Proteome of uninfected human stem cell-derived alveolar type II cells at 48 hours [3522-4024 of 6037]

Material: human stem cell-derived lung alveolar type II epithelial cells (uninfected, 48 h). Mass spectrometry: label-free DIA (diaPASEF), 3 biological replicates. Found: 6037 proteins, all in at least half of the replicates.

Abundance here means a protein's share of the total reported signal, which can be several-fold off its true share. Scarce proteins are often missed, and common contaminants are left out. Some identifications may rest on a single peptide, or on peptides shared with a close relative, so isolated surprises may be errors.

rank	gene_name	accession	abundance (ppm)
3522	TUBG1	P23258	28
3523	GYS1	P13807	28
3524	SLC7A5	Q01650	28
3525	TSN	Q15631	28
3526	TAMM41	Q96BW9	28
3527	EFR3A	Q14156	28
3528	CWC15	Q9P013	28
3529	MYH8/MYH2	P13535	28
3530	ANTXR1	Q9H6X2	28
3531	GAR1	Q9NY12	28
3532	SMIM1	B2RUZ4	28
3533	CRELD2	Q6UXH1	28
3534	BSDC1	Q9NW68	28
3535	PTRH1	Q86Y79	28
3536	SETD3	Q86TU7	28
3537	NTMT1	Q9BV86	28
3538	HIGD2A	Q9BW72	28
3539	DNAJC21	Q5F1R6	28
3540	MED6	O75586	28
3541	NIPSNAP3A	Q9UFN0	28
3542	PARN	O95453	28
3543	MEMO1	Q9Y316	28
3544	DHFR	P00374	28
3545	CCDC97	Q96F63	28
3546	PARP14	Q460N5	28
3547	STK3	Q13188	28
3548	CRTAP	O75718	28
3549	SNF8	Q96H20	28
3550	CNKSR1	Q969H4	28
3551	DNPH1	O43598	28
3552	EPM2AIP1	Q7L775	28
3553	RHBDD3	Q9Y3P4	28
3554	EPB41L2	O43491	28
3555	OTULIN	Q96BN8	28
3556	ERMP1	Q7Z2K6	28
3557	ALOX15B	O15296	28
3558	SELENOM	Q8WWX9	28
3559	TIA1	P31483	28
3560	TRAF6	Q9Y4K3	28
3561	SGTB	Q96EQ0	28
3562	PDE6D	O43924	28
3563	WTAP	Q15007	28
3564	SYNRG	Q9UMZ2	28
3565	NOP53	Q9NZM5	28
3566	PTCD1	O75127	28
3567	PDLIM4	P50479	27
3568	ARHGAP18	Q8N392	27
3569	RUFY3	Q7L099	27
3570	DIS3L2	Q8IYB7	27
3571	DAPK3	O43293	27
3572	EDEM2	Q9BV94	27
3573	ZDHHC4	Q9NPG8	27
3574	UTP20	O75691	27
3575	IFT20	Q8IY31	27
3576	EI24	O14681	27
3577	PET100	P0DJ07	27
3578	ARPC5	O15511	27
3579	SDHAF4	Q5VUM1	27
3580	FLRT3	Q9NZU0	27
3581	SUOX	P51687	27
3582	GSTM3	P21266	27
3583	CUX1	P39880	27
3584	LRIF1	Q5T3J3	27
3585	HLA-C	P10321	27
3586	BMP3	P12645	27
3587	MRPL42	Q9Y6G3	27
3588	MTPAP	Q9NVV4	27
3589	RRAD	P55042	27
3590	CORO2A	Q92828	27
3591	TRIP10	Q15642	27
3592	VPS72	Q15906	27
3593	ATP7A	Q04656	27
3594	CADM4	Q8NFZ8	27
3595	RCC2	Q9P258	27
3596	NFATC3	Q12968	27
3597	PRKCI	P41743	27
3598	RAI1	Q7Z5J4	27
3599	MYO5B	Q9ULV0	27
3600	SMARCA1	P28370	27
3601	TAOK3	Q9H2K8	27
3602	RABGAP1	Q9Y3P9	27
3603	MTX3	Q5HYI7	27
3604	SLC25A6	P12236	27
3605	CMPK2	Q5EBM0	27
3606	DNLZ	Q5SXM8	27
3607	KXD1	Q9BQD3	27
3608	LEO1	Q8WVC0	27
3609	RPP38	P78345	27
3610	TRABD	Q9H4I3	27
3611	AK6	Q9Y3D8	27
3612	TMEM126A	Q9H061	27
3613	LSG1	Q9H089	27
3614	WDR81	Q562E7	27
3615	NUDT4	Q9NZJ9	27
3616	BAIAP2L1	Q9UHR4	27
3617	DDA1	Q9BW61	27
3618	DAD1	P61803	27
3619	EDC3	Q96F86	27
3620	BAK1	Q16611	27
3621	TFCP2	Q12800	27
3622	FBXO28	Q9NVF7	27
3623	PCBD2	Q9H0N5	27
3624	TTC19	Q6DKK2	27
3625	CAMK2G	Q13555	27
3626	EPHA1	P21709	27
3627	PPP4R2	Q9NY27	27
3628	ABHD16A	O95870	27
3629	UBL7	Q96S82	27
3630	BTAF1	O14981	27
3631	CLIC3	O95833	27
3632	POU2F1	P14859	27
3633	GTF2B	Q00403	27
3634	POLR1F	Q3B726	27
3635	NOL6	Q9H6R4	27
3636	PITPNM1	O00562	27
3637	SLPI	P03973	27
3638	ZNF143	P52747	27
3639	EPN2	O95208	27
3640	HYPK	Q9NX55	27
3641	CCDC28A	Q8IWP9	27
3642	ACADL	P28330	27
3643	TINAGL1	Q9GZM7	27
3644	ROCK2	O75116	27
3645	CHPF2	Q9P2E5	27
3646	STARD7	Q9NQZ5	27
3647	BUD13	Q9BRD0	27
3648	TBCD	Q9BTW9	27
3649	RAB4A	P20338	27
3650	SCRN2	Q96FV2	27
3651	COL2A1	P02458	26
3652	CTTNBP2NL	Q9P2B4	26
3653	LAMP3	Q9UQV4	26
3654	PKN1	Q16512	26
3655	OSBPL11	Q9BXB4	26
3656	CD44	P16070	26
3657	MINDY3	Q9H8M7	26
3658	SLC12A4	Q9UP95	26
3659	TIMM21	Q9BVV7	26
3660	PTPA	Q15257	26
3661	CD274	Q9NZQ7	26
3662	HPSE	Q9Y251	26
3663	PYGM	P11217	26
3664	DCTPP1	Q9H773	26
3665	LMTK2	Q8IWU2	26
3666	PDLIM2	Q96JY6	26
3667	CWC25	Q9NXE8	26
3668	LYZ	P61626	26
3669	ZNF800	Q2TB10	26
3670	SH3YL1	Q96HL8	26
3671	UGGT2	Q9NYU1	26
3672	CASKIN2	Q8WXE0	26
3673	EIF3K	Q9UBQ5	26
3674	USP39	Q53GS9	26
3675	LRRC1	Q9BTT6	26
3676	LHPP	Q9H008	26
3677	XRCC4	Q13426	26
3678	SLCO2A1	Q92959	26
3679	SOAT1	P35610	26
3680	TRUB2	O95900	26
3681	ASNS	P08243	26
3682	POFUT2	Q9Y2G5	26
3683	USP9X	Q93008	26
3684	TRAPPC13	A5PLN9	26
3685	CETN2	P41208	26
3686	UTP25	Q68CQ4	26
3687	PIK3C2A	O00443	26
3688	SLC39A3	Q9BRY0	26
3689	HSD17B14	Q9BPX1	26
3690	PEX6	Q13608	26
3691	SKIC2	Q15477	26
3692	PPAN	Q9NQ55	26
3693	CFDP1	Q9UEE9	26
3694	IFT57	Q9NWB7	26
3695	PRKCZ	Q05513	26
3696	HPRT1	P00492	26
3697	ZNF207	O43670	26
3698	SLC25A20	O43772	26
3699	GALNT7	Q86SF2	26
3700	GOPC	Q9HD26	26
3701	UBE2Z	Q9H832	26
3702	MED4	Q9NPJ6	26
3703	ARHGAP44	Q17R89	26
3704	ABLIM1	O14639	26
3705	TNFRSF10B	O14763	26
3706	WASHC4	Q2M389	26
3707	BRD3	Q15059	26
3708	BCR	P11274	26
3709	ADGRG1	Q9Y653	26
3710	UBE2A	P49459	26
3711	RNF185	Q96GF1	26
3712	IER3IP1	Q9Y5U9	26
3713	EHMT1	Q9H9B1	26
3714	BCAR1	P56945	26
3715	SPRYD4	Q8WW59	26
3716	RNASEH2B	Q5TBB1	26
3717	VPS11	Q9H270	26
3718	RTKN	Q9BST9	26
3719	RPA3	P35244	26
3720	SNTB2	Q13425	26
3721	CHD8	Q9HCK8	26
3722	RNF2	Q99496	26
3723	ATRX	P46100	26
3724	IVNS1ABP	Q9Y6Y0	26
3725	ARMC10	Q8N2F6	26
3726	SRBD1	Q8N5C6	26
3727	AVL9	Q8NBF6	26
3728	CAMSAP3	Q9P1Y5	26
3729	ABHD5	Q8WTS1	26
3730	SRPK2	P78362	26
3731	VEZT	Q9HBM0	26
3732	XPO5	Q9HAV4	26
3733	GATB	O75879	26
3734	VPS50	Q96JG6	26
3735	ACYP2	P14621	26
3736	FCHO2	Q0JRZ9	26
3737	WDR48	Q8TAF3	26
3738	EXT2	Q93063	26
3739	STX10	O60499	26
3740	NCOR2	Q9Y618	26
3741	RTCA	O00442	26
3742	PDS5A	Q29RF7	26
3743	SEPTIN8	Q92599	26
3744	MVB12B	Q9H7P6	26
3745	TMCO3	Q6UWJ1	26
3746	AHCTF1	Q8WYP5	26
3747	RBFA	Q8N0V3	26
3748	PNPLA6	Q8IY17	26
3749	Q6ZSR9	Q6ZSR9	25
3750	PTER	Q96BW5	25
3751	DHRS11	Q6UWP2	25
3752	MGAT4B	Q9UQ53	25
3753	S100A4	P26447	25
3754	PANK4	Q9NVE7	25
3755	TNS1	Q9HBL0	25
3756	BRI3	O95415	25
3757	ATP6V1F	Q16864	25
3758	ZNF830	Q96NB3	25
3759	RIOK3	O14730	25
3760	TMEM41A	Q96HV5	25
3761	GHITM	Q9H3K2	25
3762	CWC27	Q6UX04	25
3763	CD276	Q5ZPR3	25
3764	ABCC10	Q5T3U5	25
3765	MAX	P61244	25
3766	NOL11	Q9H8H0	25
3767	AKT1	P31749	25
3768	FNTA	P49354	25
3769	OR4K15	Q8NH41	25
3770	DDX47	Q9H0S4	25
3771	TRNT1	Q96Q11	25
3772	EIF4G3	O43432	25
3773	ARFRP1	Q13795	25
3774	TBC1D2	Q9BYX2	25
3775	BCCIP	Q9P287	25
3776	GNB4	Q9HAV0	25
3777	MRPL10	Q7Z7H8	25
3778	MBD2	Q9UBB5	25
3779	PTPN12	Q05209	25
3780	IKBKG	Q9Y6K9	25
3781	ECHDC1	Q9NTX5	25
3782	GALM	Q96C23	25
3783	FNDC3A	Q9Y2H6	25
3784	GFRA3	O60609	25
3785	RNF141	Q8WVD5	25
3786	HECTD4	Q9Y4D8	25
3787	ZNF384	Q8TF68	25
3788	PDCD4	Q53EL6	25
3789	FAM114A1	Q8IWE2	25
3790	BTF3	P20290	25
3791	NUP188	Q5SRE5	25
3792	HDAC1	Q13547	25
3793	GATAD2B	Q8WXI9	25
3794	HERC4	Q5GLZ8	25
3795	PFDN5	Q99471	25
3796	FBXL18	Q96ME1	25
3797	POGLUT2	Q6UW63	25
3798	OSBPL1A	Q9BXW6	25
3799	PCDHB2	Q9Y5E7	25
3800	ASMTL	O95671	25
3801	LRSAM1	Q6UWE0	25
3802	GDPD3	Q7L5L3	25
3803	PSME4	Q14997	25
3804	EIF1AD	Q8N9N8	25
3805	SNRNP27	Q8WVK2	25
3806	NHSL1	Q5SYE7	25
3807	FKBP8	Q14318	25
3808	WDR3	Q9UNX4	25
3809	CYB5R2	Q6BCY4	25
3810	NPTX1	Q15818	25
3811	NKTR	P30414	25
3812	CHMP7	Q8WUX9	25
3813	MPPE1	Q53F39	25
3814	TBC1D10B	Q4KMP7	25
3815	RHOB	P62745	25
3816	CYP20A1	Q6UW02	25
3817	CCNH	P51946	25
3818	UNC119	Q13432	25
3819	PPDPF	Q9H3Y8	25
3820	BLTP1	Q2LD37	25
3821	EXOC4	Q96A65	25
3822	FBXL8	Q96CD0	25
3823	AAGAB	Q6PD74	25
3824	TTC14	Q96N46	25
3825	HDDC3	Q8N4P3	25
3826	KIF21A	Q7Z4S6	25
3827	ARHGEF12	Q9NZN5	25
3828	TFB2M	Q9H5Q4	25
3829	REL	Q04864	25
3830	CHSY3	Q70JA7	25
3831	CHMP1B	Q7LBR1	25
3832	IFIH1	Q9BYX4	25
3833	SLC38A9	Q8NBW4	25
3834	RRAS2	P62070	25
3835	FAF1	Q9UNN5	25
3836	PXN	P49023	25
3837	VPS28	Q9UK41	24
3838	PRMT1	Q99873	24
3839	INTS7	Q9NVH2	24
3840	NFKB1	P19838	24
3841	AHCYL1	O43865	24
3842	XXYLT1	Q8NBI6	24
3843	DHX16	O60231	24
3844	IRF6	O14896	24
3845	CHD2	O14647	24
3846	MRPL2	Q5T653	24
3847	AARSD1	Q9BTE6	24
3848	EFL1	Q7Z2Z2	24
3849	FTO	Q9C0B1	24
3850	FHIP2A	Q5W0V3	24
3851	YRDC	Q86U90	24
3852	SMDT1	Q9H4I9	24
3853	CMAS	Q8NFW8	24
3854	NR2F2	P24468	24
3855	MED1	Q15648	24
3856	ILKAP	Q9H0C8	24
3857	TM2D3	Q9BRN9	24
3858	CCDC9	Q9Y3X0	24
3859	UTP6	Q9NYH9	24
3860	TWF2	Q6IBS0	24
3861	MCM5	P33992	24
3862	CPTP	Q5TA50	24
3863	SMIM26	A0A096LP01	24
3864	FLYWCH2	Q96CP2	24
3865	DHX8	Q14562	24
3866	ARHGAP35	Q9NRY4	24
3867	GASK1B	Q6UWH4	24
3868	TEX10	Q9NXF1	24
3869	PBRM1	Q86U86	24
3870	RNF40	O75150	24
3871	RANBP9	Q96S59	24
3872	POGZ	Q7Z3K3	24
3873	SMAD2	Q15796	24
3874	DTD1	Q8TEA8	24
3875	SMPD4	Q9NXE4	24
3876	WDR46	O15213	24
3877	FAM98A	Q8NCA5	24
3878	STX17	P56962	24
3879	POLR2D	O15514	24
3880	PRKAA2	P54646	24
3881	RIPK2	O43353	24
3882	MSH2	P43246	24
3883	RNF149	Q8NC42	24
3884	CCDC25	Q86WR0	24
3885	METTL9	Q9H1A3	24
3886	PPFIA1	Q13136	24
3887	BRD9	Q9H8M2	24
3888	MIS12	Q9H081	24
3889	CEBPD	P49716	24
3890	STRBP	Q96SI9	24
3891	YTHDF1	Q9BYJ9	24
3892	EXOSC4	Q9NPD3	24
3893	YIF1B	Q5BJH7	24
3894	MAP1LC3B2/MAP1LC3B	A6NCE7	24
3895	STX5	Q13190	24
3896	PVR	P15151	24
3897	RAB32	Q13637	24
3898	DCTN5	Q9BTE1	24
3899	RNF213	Q63HN8	24
3900	MARK2	Q7KZI7	24
3901	PATJ	Q8NI35	24
3902	CCDC186	Q7Z3E2	24
3903	STAU2	Q9NUL3	24
3904	UBE2B	P63146	24
3905	METTL14	Q9HCE5	24
3906	MYO5C	Q9NQX4	24
3907	NAA15	Q9BXJ9	24
3908	NOTCH3	Q9UM47	24
3909	STAM	Q92783	24
3910	GTF2H2/GTF2H2C	Q13888	24
3911	CFH	P08603	24
3912	FURIN	P09958	24
3913	GALK2	Q01415	24
3914	AKT2	P31751	24
3915	CXCL5	P42830	24
3916	RPF1	Q9H9Y2	24
3917	GGT7	Q9UJ14	24
3918	SERPINB5	P36952	24
3919	UBE2F	Q969M7	24
3920	PDPK1	O15530	24
3921	ATL3	Q6DD88	23
3922	MLYCD	O95822	23
3923	ITPRIP	Q8IWB1	23
3924	SYMPK	Q92797	23
3925	TCOF1	Q13428	23
3926	DAB2IP	Q5VWQ8	23
3927	UTP4	Q969X6	23
3928	RNF31	Q96EP0	23
3929	POP7	O75817	23
3930	FGFR2	P21802	23
3931	REEP3	Q6NUK4	23
3932	TMEM9B	Q9NQ34	23
3933	SH3RF1	Q7Z6J0	23
3934	ZC3HAV1L	Q96H79	23
3935	NKRF	O15226	23
3936	AAAS	Q9NRG9	23
3937	TRIM24	O15164	23
3938	RCOR3	Q9P2K3	23
3939	LPCAT2	Q7L5N7	23
3940	GTF2E2	P29084	23
3941	ARMCX2	Q7L311	23
3942	CSNK1G2/CSNK1G1/CSNK1G3	P78368	23
3943	RINT1	Q6NUQ1	23
3944	NDUFAF8	A1L188	23
3945	MINPP1	Q9UNW1	23
3946	TRIM56	Q9BRZ2	23
3947	REXO4	Q9GZR2	23
3948	SCAMP1	O15126	23
3949	GAN	Q9H2C0	23
3950	ACYP1	P07311	23
3951	ALG11	Q2TAA5	23
3952	MRPL32	Q9BYC8	23
3953	ERGIC2	Q96RQ1	23
3954	ARHGDIB	P52566	23
3955	FAH	P16930	23
3956	ICAM4	Q14773	23
3957	BZW1	Q7L1Q6	23
3958	NAA16	Q6N069	23
3959	SCYL2	Q6P3W7	23
3960	VPS37C	A5D8V6	23
3961	FAM210A	Q96ND0	23
3962	RAB12	Q6IQ22	23
3963	POLR1B	Q9H9Y6	23
3964	ANKRD50	Q9ULJ7	23
3965	CDS2	O95674	23
3966	RABEP1	Q15276	23
3967	EPHB4	P54760	23
3968	IPO4	Q8TEX9	23
3969	GCHFR	P30047	23
3970	TXNDC11	Q6PKC3	23
3971	ZFYVE16	Q7Z3T8	23
3972	SH3KBP1	Q96B97	23
3973	ATG7	O95352	23
3974	AP1M1	Q9BXS5	23
3975	OXA1L	Q15070	23
3976	HERC2	O95714	23
3977	TSC22D4	Q9Y3Q8	23
3978	SMPDL3A	Q92484	23
3979	GPATCH1	Q9BRR8	23
3980	DNAJB12	Q9NXW2	23
3981	NAGPA	Q9UK23	23
3982	TP53RK	Q96S44	23
3983	NOSIP	Q9Y314	23
3984	PPM1L	Q5SGD2	23
3985	ADAM15	Q13444	23
3986	RAB3IP	Q96QF0	23
3987	TFIP11	Q9UBB9	23
3988	MRM1	Q6IN84	23
3989	LYPLAL1	Q5VWZ2	23
3990	PTMS	P20962	23
3991	HEXIM1	O94992	23
3992	SRRM1	Q8IYB3	23
3993	ARL6IP1	Q15041	23
3994	AFAP1L2	Q8N4X5	23
3995	LGALS8	O00214	23
3996	PHAX	Q9H814	23
3997	RUNX1	Q01196	23
3998	SH3PXD2B	A1X283	23
3999	PRKD2	Q9BZL6	23
4000	RUSF1	Q96GQ5	23
4001	SLC27A3	Q5K4L6	23
4002	FNBP1L	Q5T0N5	23
4003	TM2D2	Q9BX73	23
4004	ZZZ3	Q8IYH5	23
4005	COPS2	P61201	23
4006	ABCB7	O75027	23
4007	BMS1	Q14692	23
4008	RPS6KA2	Q15349	23
4009	MTARC1	Q5VT66	23
4010	TMF1	P82094	23
4011	ERBB2	P04626	23
4012	BORCS8	Q96FH0	23
4013	NME7	Q9Y5B8	23
4014	OSGEPL1	Q9H4B0	23
4015	WDR70	Q9NW82	23
4016	RABEP2	Q9H5N1	23
4017	MED9	Q9NWA0	23
4018	DDX41	Q9UJV9	23
4019	METTL3	Q86U44	23
4020	PPWD1	Q96BP3	22
4021	PRSS22	Q9GZN4	22
4022	ZNF22	P17026	22
4023	PUS1	Q9Y606	22
4024	RAMAC	Q9BTL3	22